Title: Hydroxyoctadecenoic acid

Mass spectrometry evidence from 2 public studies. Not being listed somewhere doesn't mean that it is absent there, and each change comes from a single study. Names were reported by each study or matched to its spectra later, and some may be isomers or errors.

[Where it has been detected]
- cultured cells (Cryptococcus neoformans)	1 study

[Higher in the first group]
- WM3311 human melanoma xenograft tumors in mice | long-chain triglyceride ketogenic diet vs control diet | 1.6× (n=9)
- WM3311 human melanoma xenograft tumors in mice | LCT-MCT ketogenic diet vs control diet | 1.5× (n=9)
- WM47 human melanoma xenograft tumors in mice | long-chain triglyceride ketogenic diet vs control diet | 1.5× (n=7)